== Fntb (Protein farnesyltransferase subunit beta), Rattus norvegicus [Q02293] ==

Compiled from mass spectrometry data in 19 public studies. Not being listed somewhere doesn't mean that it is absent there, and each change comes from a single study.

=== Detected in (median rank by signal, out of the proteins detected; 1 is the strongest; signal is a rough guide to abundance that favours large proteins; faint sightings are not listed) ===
- trigeminal ganglion — rank 1100 of 4800 (1 study)
- cultured neuronal cells — rank 1600 of 6300 (1 study)
- PC12 cells — rank 1600 of 3600 (3 studies, 790 to 2100)
- spinal cord — rank 2300 of 5500 (4 studies, 1000 to 4800)
- cerebellar white matter — rank 2300 of 4900 (1 study)
- lateral septum — rank 2200 of 3800 (1 study)
- oligodendrocyte precursor cells — rank 2200 of 3400 (1 study)
- cerebellum molecular layer — rank 3200 of 5100 (1 study)
- neurointermediate lobe of pituitary — rank 3700 of 7000 (1 study)
- INS-1E cells — rank 4600 of 10000 (1 study)
- frontal cortex — rank 3900 of 6700 (1 study)
- left atrium — rank 3600 of 5600 (1 study)
- right atrium — rank 3900 of 5700 (1 study)
- hippocampus — rank 5100 of 8500 (2 studies, 4500 to 5600)

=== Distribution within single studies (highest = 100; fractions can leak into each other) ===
- fractions of INS-1E cells: cytoplasm 100, whole 36, nucleus 3, membranes 2

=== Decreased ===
- angiotumoroids of primary rat breast tumor cells co-cultured with adipose-derived microvascular fragments in low-attachment culture vs spheroids of primary rat breast tumor cells grown in low-attachment culture | angiotumoroid (tumor cells plus microvascular fragments) vs tumor cell spheroid | 1.5x (n=4)

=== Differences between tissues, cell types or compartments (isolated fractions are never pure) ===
- Rattus norvegicus INS-1E cells | cytoplasm vs total lysate | 2x higher (n=3)
- Rattus norvegicus INS-1E cells | membrane fraction vs total lysate | 18x lower (n=3)
- Rattus norvegicus INS-1E cells | nucleus vs total lysate | 13x lower (n=3)